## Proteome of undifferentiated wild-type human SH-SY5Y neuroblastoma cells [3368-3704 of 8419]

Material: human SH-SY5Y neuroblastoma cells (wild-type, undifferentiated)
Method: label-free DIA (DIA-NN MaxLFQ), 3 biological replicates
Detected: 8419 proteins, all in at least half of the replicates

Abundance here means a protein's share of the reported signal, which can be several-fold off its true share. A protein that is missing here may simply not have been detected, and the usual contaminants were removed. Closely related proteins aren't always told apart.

| Gene name | Protein | Share (ppm) |
| --- | --- | --- |
| CCDC12 | Coiled-coil domain-containing protein 12 | 33 |
| TERF2IP | Telomeric repeat-binding factor 2-interacting protein 1 | 33 |
| EEF1A2 | Elongation factor 1-alpha 2 | 33 |
| MTOR | Serine/threonine-protein kinase mTOR | 33 |
| OGFOD1 | Prolyl 3-hydroxylase OGFOD1 | 33 |
| CLP1 | Polyribonucleotide 5'-hydroxyl-kinase Clp1 | 33 |
| RAB29 | Ras-related protein Rab-7L1 | 33 |
| OSBPL1A | Oxysterol-binding protein-related protein 1 | 33 |
| KCTD9 | BTB/POZ domain-containing protein KCTD9 | 33 |
| MRM3 | rRNA methyltransferase 3, mitochondrial | 33 |
| NDUFS5 | NADH dehydrogenase [ubiquinone] iron-sulfur protein 5 | 33 |
| DYNC2H1 | Cytoplasmic dynein 2 heavy chain 1 | 33 |
| CIR1 | Corepressor interacting with RBPJ 1 | 33 |
| DLGAP4 | Disks large-associated protein 4 | 33 |
| NSUN5 | 28S rRNA (cytosine-C(5))-methyltransferase | 33 |
| TP53RK | EKC/KEOPS complex subunit TP53RK | 33 |
| TEX10 | Testis-expressed protein 10 | 33 |
| PRKACA | cAMP-dependent protein kinase catalytic subunit alpha | 33 |
| CNOT9 | CCR4-NOT transcription complex subunit 9 | 33 |
| TMEM126A | Transmembrane protein 126A | 33 |
| FUCA2 | Plasma alpha-L-fucosidase | 33 |
| STAG2 | Cohesin subunit SA-2 | 33 |
| NUDT9 | ADP-ribose pyrophosphatase, mitochondrial | 33 |
| SAP30 | Histone deacetylase complex subunit SAP30 | 33 |
| CTSC | Dipeptidyl peptidase 1 | 33 |
| TMUB1 | Transmembrane and ubiquitin-like domain-containing protein 1 | 33 |
| SDSL | Serine dehydratase-like | 33 |
| MED18 | Mediator of RNA polymerase II transcription subunit 18 | 33 |
| GOLGA5 | Golgin subfamily A member 5 | 33 |
| SMARCD1 | SWI/SNF-related matrix-associated actin-dependent regulator of chromatin subfamily D member 1 | 33 |
| WDR55 | WD repeat-containing protein 55 | 33 |
| NUP210 | Nuclear pore membrane glycoprotein 210 | 33 |
| TGFB2 | Transforming growth factor beta-2 proprotein | 33 |
| SYNPO | Synaptopodin | 33 |
| KIN | DNA/RNA-binding protein KIN17 | 33 |
| KCMF1 | E3 ubiquitin-protein ligase KCMF1 | 33 |
| PPP1R13L | RelA-associated inhibitor | 33 |
| ISCU | Iron-sulfur cluster assembly enzyme ISCU | 33 |
| APOOL | MICOS complex subunit MIC27 | 33 |
| GPX7 | Glutathione peroxidase 7 | 33 |
| EIF2D | Eukaryotic translation initiation factor 2D | 33 |
| MRPL32 | Large ribosomal subunit protein bL32m | 33 |
| SMARCA2 | SWI/SNF-related matrix-associated actin-dependent regulator of chromatin subfamily A member 2 | 33 |
| SPAST | Spastin | 33 |
| AP3S2 | AP-3 complex subunit sigma-2 | 33 |
| ARMCX3 | Armadillo repeat-containing X-linked protein 3 | 33 |
| VPS39 | Vam6/Vps39-like protein | 33 |
| TMEM87A | Transmembrane protein 87A | 33 |
| NDUFAF7 | Protein arginine methyltransferase NDUFAF7, mitochondrial | 33 |
| ANKLE2 | Ankyrin repeat and LEM domain-containing protein 2 | 33 |
| ZC3H13 | Zinc finger CCCH domain-containing protein 13 | 33 |
| SNUPN | Snurportin-1 | 33 |
| CBS | Cystathionine beta-synthase | 33 |
| SOD1 | Superoxide dismutase [Cu-Zn] | 33 |
| MAPRE2 | Microtubule-associated protein RP/EB family member 2 | 33 |
| SCAMP1 | Secretory carrier-associated membrane protein 1 | 33 |
| CBX4 | E3 SUMO-protein ligase CBX4 | 33 |
| GALNT1 | Polypeptide N-acetylgalactosaminyltransferase 1 | 33 |
| FMNL3 | Formin-like protein 3 | 32 |
| RPP25L | Ribonuclease P protein subunit p25-like protein | 32 |
| VPS13C | Intermembrane lipid transfer protein VPS13C | 32 |
| DCAKD | Dephospho-CoA kinase domain-containing protein | 32 |
| NOP10 | H/ACA ribonucleoprotein complex subunit 3 | 32 |
| MRPL35 | Large ribosomal subunit protein bL35m | 32 |
| SKP2 | S-phase kinase-associated protein 2 | 32 |
| PHF10 | PHD finger protein 10 | 32 |
| CLTCL1 | Clathrin heavy chain 2 | 32 |
| CANT1 | Soluble calcium-activated nucleotidase 1 | 32 |
| ITSN1 | Intersectin-1 | 32 |
| ATP11C | Phospholipid-transporting ATPase IG | 32 |
| NMD3 | 60S ribosomal export protein NMD3 | 32 |
| ALG11 | GDP-Man:Man(3)GlcNAc(2)-PP-Dol alpha-1,2-mannosyltransferase | 32 |
| TIMM13 | Mitochondrial import inner membrane translocase subunit Tim13 | 32 |
| ACP6 | Lysophosphatidic acid phosphatase type 6 | 32 |
| CYBRD1 | Plasma membrane ascorbate-dependent reductase CYBRD1 | 32 |
| CRIM1 | Cysteine-rich motor neuron 1 protein | 32 |
| TIMM21 | Mitochondrial import inner membrane translocase subunit Tim21 | 32 |
| SPDL1 | Protein Spindly | 32 |
| DNAJB12 | DnaJ homolog subfamily B member 12 | 32 |
| TM7SF3 | Transmembrane 7 superfamily member 3 | 32 |
| FSD1 | Fibronectin type III and SPRY domain-containing protein 1 | 32 |
| TMEM9 | Proton-transporting V-type ATPase complex assembly regulator TMEM9 | 32 |
| FILIP1L | Filamin A-interacting protein 1-like | 32 |
| ERCC3 | General transcription and DNA repair factor IIH helicase/translocase subunit XPB | 32 |
| MSRA | Mitochondrial peptide methionine sulfoxide reductase | 32 |
| CD46 | Membrane cofactor protein | 32 |
| GOLGA4 | Golgin subfamily A member 4 | 32 |
| SUMF2 | Inactive C-alpha-formylglycine-generating enzyme 2 | 32 |
| AP1G2 | AP-1 complex subunit gamma-like 2 | 32 |
| LOX | Protein-lysine 6-oxidase | 32 |
| RIOK3 | Serine/threonine-protein kinase RIO3 | 32 |
| FAM91A1 | Protein FAM91A1 | 32 |
| SLC25A25 | Mitochondrial adenyl nucleotide antiporter SLC25A25 | 32 |
| TXNDC12 | Thioredoxin domain-containing protein 12 | 32 |
| SPC25 | Kinetochore protein Spc25 | 32 |
| PPP4R3A | Serine/threonine-protein phosphatase 4 regulatory subunit 3A | 32 |
| NUP188 | Nucleoporin NUP188 | 32 |
| POLA2 | DNA polymerase alpha subunit B | 32 |
| CCNT1 | Cyclin-T1 | 32 |
| CUX1 | Homeobox protein cut-like 1 | 32 |
| SCAF8 | SR-related and CTD-associated factor 8 | 32 |
| VMA12 | Vacuolar ATPase assembly protein VMA12 | 32 |
| KIF2C | Kinesin-like protein KIF2C | 32 |
| PTP4A1 | Protein tyrosine phosphatase type IVA 1 | 32 |
| MBD2 | Methyl-CpG-binding domain protein 2 | 32 |
| PPP2R1B | Serine/threonine-protein phosphatase 2A 65 kDa regulatory subunit A beta isoform | 32 |
| MZT2B | Mitotic-spindle organizing protein 2B | 32 |
| DOCK5 | Dedicator of cytokinesis protein 5 | 32 |
| IFT27 | Intraflagellar transport protein 27 homolog | 32 |
| TMEM147 | BOS complex subunit TMEM147 | 32 |
| TPD52 | Tumor protein D52 | 32 |
| HAUS4 | HAUS augmin-like complex subunit 4 | 32 |
| KLHL13 | Kelch-like protein 13 | 32 |
| VWA8 | von Willebrand factor A domain-containing protein 8 | 32 |
| OGA | Protein O-GlcNAcase | 32 |
| PRKCI | Protein kinase C iota type | 32 |
| RDH13 | Retinol dehydrogenase 13 | 32 |
| RFX5 | DNA-binding protein RFX5 | 32 |
| THOC5 | THO complex subunit 5 | 32 |
| NDUFA6 | NADH dehydrogenase [ubiquinone] 1 alpha subcomplex subunit 6 | 32 |
| VPS18 | Vacuolar protein sorting-associated protein 18 homolog | 32 |
| UGGT2 | UDP-glucose:glycoprotein glucosyltransferase 2 | 32 |
| POLR2L | DNA-directed RNA polymerases I, II, and III subunit RPABC5 | 32 |
| TRIM3 | Tripartite motif-containing protein 3 | 32 |
| GPCPD1 | Glycerophosphocholine phosphodiesterase GPCPD1 | 32 |
| AMZ2 | Archaemetzincin-2 | 32 |
| ATP6V1H | V-type proton ATPase subunit H | 32 |
| QSOX1 | Sulfhydryl oxidase 1 | 32 |
| OPTN | Optineurin | 32 |
| FRAS1 | Extracellular matrix organizing protein FRAS1 | 32 |
| FTSJ1 | tRNA (cytidine(32)/guanosine(34)-2'-O)-methyltransferase | 32 |
| FNBP1 | Formin-binding protein 1 | 32 |
| ERC1 | ELKS/Rab6-interacting/CAST family member 1 | 32 |
| STAT2 | Signal transducer and activator of transcription 2 | 32 |
| EMC4 | ER membrane protein complex subunit 4 | 31 |
| ADAM15 | Disintegrin and metalloproteinase domain-containing protein 15 | 31 |
| C1orf122 | Uncharacterized protein C1orf122 | 31 |
| DIS3L2 | DIS3-like exonuclease 2 | 31 |
| SLC12A4 | Solute carrier family 12 member 4 | 31 |
| MECP2 | Methyl-CpG-binding protein 2 | 31 |
| RBIS | Ribosomal biogenesis factor | 31 |
| CASP6 | Caspase-6 | 31 |
| ZNF638 | Zinc finger protein 638 | 31 |
| BCL10 | B-cell lymphoma/leukemia 10 | 31 |
| MAN1A1 | Mannosyl-oligosaccharide 1,2-alpha-mannosidase IA | 31 |
| LCMT1 | Leucine carboxyl methyltransferase 1 | 31 |
| CHD1 | Chromodomain-helicase-DNA-binding protein 1 | 31 |
| KIRREL1 | Kin of IRRE-like protein 1 | 31 |
| ARL6IP4 | ADP-ribosylation factor-like protein 6-interacting protein 4 | 31 |
| TMBIM6 | Bax inhibitor 1 | 31 |
| FOCAD | Focadhesin | 31 |
| MTCL2 | Microtubule cross-linking factor 2 | 31 |
| TPX2 | Targeting protein for Xklp2 | 31 |
| AAK1 | AP2-associated protein kinase 1 | 31 |
| NUDT19 | Acyl-coenzyme A diphosphatase NUDT19 | 31 |
| AMACR | Alpha-methylacyl-CoA racemase | 31 |
| SMAD3 | Mothers against decapentaplegic homolog 3 | 31 |
| TRIM32 | E3 ubiquitin-protein ligase TRIM32 | 31 |
| DGKZ | Diacylglycerol kinase zeta | 31 |
| RCOR3 | REST corepressor 3 | 31 |
| HDAC6 | Protein deacetylase HDAC6 | 31 |
| KDM3B | Lysine-specific demethylase 3B | 31 |
| COL6A1 | Collagen alpha-1(VI) chain | 31 |
| TRUB1 | Pseudouridylate synthase TRUB1 | 31 |
| ARMT1 | Damage-control phosphatase ARMT1 | 31 |
| BST1 | ADP-ribosyl cyclase/cyclic ADP-ribose hydrolase 2 | 31 |
| CWC22 | Pre-mRNA-splicing factor CWC22 homolog | 31 |
| NCOR2 | Nuclear receptor corepressor 2 | 31 |
| CBL | E3 ubiquitin-protein ligase CBL | 31 |
| SDAD1 | Protein SDA1 homolog | 31 |
| CCDC22 | Coiled-coil domain-containing protein 22 | 31 |
| TUBGCP3 | Gamma-tubulin complex component 3 | 31 |
| RASSF8 | Ras association domain-containing protein 8 | 31 |
| ADAM19 | Disintegrin and metalloproteinase domain-containing protein 19 | 31 |
| BGN | Biglycan | 31 |
| RNASEH2B | Ribonuclease H2 subunit B | 31 |
| RPP14 | Ribonuclease P protein subunit p14 | 31 |
| CDC20 | Cell division cycle protein 20 homolog | 31 |
| CETN2 | Centrin-2 | 31 |
| ARIH2 | E3 ubiquitin-protein ligase ARIH2 | 31 |
| BCAR3 | Breast cancer anti-estrogen resistance protein 3 | 31 |
| DNAJC17 | DnaJ homolog subfamily C member 17 | 31 |
| METTL14 | N(6)-adenosine-methyltransferase non-catalytic subunit METTL14 | 31 |
| GGH | Gamma-glutamyl hydrolase | 31 |
| SNRPC | U1 small nuclear ribonucleoprotein C | 31 |
| CYFIP2 | Cytoplasmic FMR1-interacting protein 2 | 31 |
| ACSF3 | Malonate--CoA ligase ACSF3, mitochondrial | 31 |
| CUL4A | Cullin-4A | 31 |
| ALG8 | Dolichyl pyrophosphate Glc1Man9GlcNAc2 alpha-1,3-glucosyltransferase | 31 |
| GABPA | GA-binding protein alpha chain | 31 |
| KDM4B | Lysine-specific demethylase 4B | 31 |
| PAK1 | Serine/threonine-protein kinase PAK 1 | 31 |
| MRPL48 | Large ribosomal subunit protein mL48 | 31 |
| ZNF579 | Zinc finger protein 579 | 31 |
| BTBD2 | BTB/POZ domain-containing protein 2 | 31 |
| FAM20B | Glycosaminoglycan xylosylkinase | 31 |
| SUN2 | SUN domain-containing protein 2 | 31 |
| TRIM33 | E3 ubiquitin-protein ligase TRIM33 | 31 |
| MLH1 | DNA mismatch repair protein Mlh1 | 31 |
| LMAN2L | VIP36-like protein | 31 |
| MBLAC2 | Acyl-coenzyme A thioesterase MBLAC2 | 31 |
| ZNF622 | Cytoplasmic 60S subunit biogenesis factor ZNF622 | 31 |
| RETSAT | All-trans-retinol 13,14-reductase | 31 |
| NEURL4 | Neuralized-like protein 4 | 31 |
| NAA35 | N-alpha-acetyltransferase 35, NatC auxiliary subunit | 31 |
| SURF2 | Surfeit locus protein 2 | 31 |
| LGALS8 | Galectin-8 | 31 |
| WDR45B | WD repeat domain phosphoinositide-interacting protein 3 | 31 |
| DNAJB6 | DnaJ homolog subfamily B member 6 | 31 |
| KIF15 | Kinesin-like protein KIF15 | 31 |
| SLC25A15 | Mitochondrial ornithine transporter 1 | 30 |
| DBT | Lipoamide acyltransferase component of branched-chain alpha-keto acid dehydrogenase complex, mitochondrial | 30 |
| AGPAT3 | 1-acyl-sn-glycerol-3-phosphate acyltransferase gamma | 30 |
| SMAD5 | Mothers against decapentaplegic homolog 5 | 30 |
| USP48 | Ubiquitin carboxyl-terminal hydrolase 48 | 30 |
| SMYD3 | Histone-lysine N-methyltransferase SMYD3 | 30 |
| LRRC41 | Leucine-rich repeat-containing protein 41 | 30 |
| GABARAPL2 | Gamma-aminobutyric acid receptor-associated protein-like 2 | 30 |
| ZFC3H1 | Zinc finger C3H1 domain-containing protein | 30 |
| COG6 | Conserved oligomeric Golgi complex subunit 6 | 30 |
| GGPS1 | Geranylgeranyl pyrophosphate synthase | 30 |
| UBXN7 | UBX domain-containing protein 7 | 30 |
| TOLLIP | Toll-interacting protein | 30 |
| GTF3C5 | General transcription factor 3C polypeptide 5 | 30 |
| CDK11B | Cyclin-dependent kinase 11B | 30 |
| PDCD4 | Programmed cell death protein 4 | 30 |
| NT5C3A | Cytosolic 5'-nucleotidase 3A | 30 |
| SRBD1 | S1 RNA-binding domain-containing protein 1 | 30 |
| TMEM167A | Protein kish-A | 30 |
| SCARB1 | Scavenger receptor class B member 1 | 30 |
| BASP1 | Brain acid soluble protein 1 | 30 |
| SCAF11 | Protein SCAF11 | 30 |
| SNF8 | Vacuolar-sorting protein SNF8 | 30 |
| AGL | Glycogen debranching enzyme | 30 |
| OTUD7B | OTU domain-containing protein 7B | 30 |
| CYP20A1 | Cytochrome P450 20A1 | 30 |
| IPO8 | Importin-8 | 30 |
| SAP130 | Histone deacetylase complex subunit SAP130 | 30 |
| VCAN | Versican core protein | 30 |
| BIN3 | Bridging integrator 3 | 30 |
| NUP43 | Nucleoporin Nup43 | 30 |
| OSBPL11 | Oxysterol-binding protein-related protein 11 | 30 |
| AKAP8 | A-kinase anchor protein 8 | 30 |
| ZNF330 | Zinc finger protein 330 | 30 |
| RRP36 | Ribosomal RNA processing protein 36 homolog | 30 |
| THEM6 | Protein THEM6 | 30 |
| ARMC6 | Armadillo repeat-containing protein 6 | 30 |
| TAP2 | Antigen peptide transporter 2 | 30 |
| FBXL18 | F-box/LRR-repeat protein 18 | 30 |
| GNPDA2 | Glucosamine-6-phosphate deaminase 2 | 30 |
| OGDHL | 2-oxoglutarate dehydrogenase-like, mitochondrial | 30 |
| LAMTOR3 | Ragulator complex protein LAMTOR3 | 30 |
| UTP25 | U3 small nucleolar RNA-associated protein 25 homolog | 30 |
| UTP11 | Probable U3 small nucleolar RNA-associated protein 11 | 30 |
| ATP7B | Copper-transporting ATPase 2 | 30 |
| ITPK1 | Inositol-tetrakisphosphate 1-kinase | 30 |
| HECTD3 | E3 ubiquitin-protein ligase HECTD3 | 30 |
| PHKA2 | Phosphorylase b kinase regulatory subunit alpha, liver isoform | 30 |
| POLR2G | DNA-directed RNA polymerase II subunit RPB7 | 30 |
| LOXL3 | Lysyl oxidase homolog 3 | 30 |
| IBA57 | Iron-sulfur cluster assembly factor IBA57, mitochondrial | 30 |
| XPO6 | Exportin-6 | 30 |
| MTMR9 | Myotubularin-related protein 9 | 30 |
| RABGEF1 | Rab5 GDP/GTP exchange factor | 30 |
| PDE4DIP | Myomegalin | 30 |
| INTS7 | Integrator complex subunit 7 | 30 |
| PTMA | Prothymosin alpha | 30 |
| ERCC6L | DNA excision repair protein ERCC-6-like | 30 |
| SPRYD4 | SPRY domain-containing protein 4 | 30 |
| TIA1 | Cytotoxic granule associated RNA binding protein TIA1 | 30 |
| PRIMPOL | DNA-directed primase/polymerase protein | 30 |
| SMYD5 | Protein-lysine N-trimethyltransferase SMYD5 | 30 |
| IRF2BP1 | Interferon regulatory factor 2-binding protein 1 | 30 |
| EPM2AIP1 | EPM2A-interacting protein 1 | 30 |
| KIAA2013 | Uncharacterized protein KIAA2013 | 30 |
| WIPF2 | WAS/WASL-interacting protein family member 2 | 30 |
| PGGT1B | Geranylgeranyl transferase type-1 subunit beta | 30 |
| NOM1 | Nucleolar MIF4G domain-containing protein 1 | 30 |
| OARD1 | ADP-ribose glycohydrolase OARD1 | 30 |
| TM7SF2 | Delta(14)-sterol reductase TM7SF2 | 29 |
| EMC10 | ER membrane protein complex subunit 10 | 29 |
| WASHC2A | WASH complex subunit 2A | 29 |
| LIX1L | LIX1-like protein | 29 |
| TMED1 | Transmembrane emp24 domain-containing protein 1 | 29 |
| ARMCX1 | Armadillo repeat-containing X-linked protein 1 | 29 |
| ANKRD13A | Ankyrin repeat domain-containing protein 13A | 29 |
| FAM118B | Protein FAM118B | 29 |
| FECH | Ferrochelatase, mitochondrial | 29 |
| SOD2 | Superoxide dismutase [Mn], mitochondrial | 29 |
| EXOC8 | Exocyst complex component 8 | 29 |
| SLC27A4 | Long-chain fatty acid transport protein 4 | 29 |
| MRM1 | rRNA methyltransferase 1, mitochondrial | 29 |
| TRIP6 | Thyroid receptor-interacting protein 6 | 29 |
| PLCXD3 | PI-PLC X domain-containing protein 3 | 29 |
| SLC35E1 | Solute carrier family 35 member E1 | 29 |
| ATRN | Attractin | 29 |
| CD2AP | CD2-associated protein | 29 |
| ARMC8 | Armadillo repeat-containing protein 8 | 29 |
| WDR48 | WD repeat-containing protein 48 | 29 |
| CLCN7 | H(+)/Cl(-) exchange transporter 7 | 29 |
| TMOD2 | Tropomodulin-2 | 29 |
| CLPP | ATP-dependent Clp protease proteolytic subunit, mitochondrial | 29 |
| CCNB2 | G2/mitotic-specific cyclin-B2 | 29 |
| REPS1 | RalBP1-associated Eps domain-containing protein 1 | 29 |
| KNOP1 | Lysine-rich nucleolar protein 1 | 29 |
| AK6 | Adenylate kinase isoenzyme 6 | 29 |
| STX8 | Syntaxin-8 | 29 |
| STK38L | Serine/threonine-protein kinase 38-like | 29 |
| ATRAID | All-trans retinoic acid-induced differentiation factor | 29 |
| GALNT10 | Polypeptide N-acetylgalactosaminyltransferase 10 | 29 |
| MICU1 | Calcium uptake protein 1, mitochondrial | 29 |
| CCNY | Cyclin-Y | 29 |
| GCLM | Glutamate--cysteine ligase regulatory subunit | 29 |
| SHCBP1 | SHC SH2 domain-binding protein 1 | 29 |
| PPIL2 | RING-type E3 ubiquitin-protein ligase PPIL2 | 29 |
| TMEM167B | Protein kish-B | 29 |
| AFDN | Afadin | 29 |
| MPC2 | Mitochondrial pyruvate carrier 2 | 29 |
| MPDZ | Multiple PDZ domain protein | 29 |
| SNIP1 | Smad nuclear-interacting protein 1 | 29 |
| UBR7 | Putative E3 ubiquitin-protein ligase UBR7 | 29 |
| POLB | DNA polymerase beta | 29 |
| CNOT2 | CCR4-NOT transcription complex subunit 2 | 29 |
| TIMP2 | Metalloproteinase inhibitor 2 | 29 |
| TIMM29 | Mitochondrial import inner membrane translocase subunit Tim29 | 29 |
| COL6A2 | Collagen alpha-2(VI) chain | 29 |
| CHCHD1 | Small ribosomal subunit protein mS37 | 29 |
| AMFR | E3 ubiquitin-protein ligase AMFR | 29 |
| KIDINS220 | Kinase D-interacting substrate of 220 kDa | 29 |
| WDR20 | WD repeat-containing protein 20 | 29 |
| UBAC2 | Ubiquitin-associated domain-containing protein 2 | 29 |
| BABAM1 | BRISC and BRCA1-A complex member 1 | 29 |
| MAPKAPK2 | MAP kinase-activated protein kinase 2 | 29 |
| PATL1 | Protein PAT1 homolog 1 | 29 |
| RAF1 | RAF proto-oncogene serine/threonine-protein kinase | 29 |
| UNC119 | Protein unc-119 homolog A | 29 |
| ALG2 | Alpha-1,3/1,6-mannosyltransferase ALG2 | 29 |